**Sus scrofa ALG2, Alpha-1,3/1,6-mannosyltransferase ALG2**

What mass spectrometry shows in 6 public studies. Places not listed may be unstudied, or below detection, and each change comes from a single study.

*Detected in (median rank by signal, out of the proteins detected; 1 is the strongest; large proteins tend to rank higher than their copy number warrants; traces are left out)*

- anterior pituitary cells | #1300 of 6400 (1 study)
- pancreas | #1900 of 6500 (2 studies, 1700 to 2200)
- ileum | #1600 of 3300 (1 study)
- granulosa cells | #2100 of 3100 (1 study)
- cecum | #2400 of 3500 (1 study)
- pancreatic ductal organoids | #4100 of 8300 (1 study)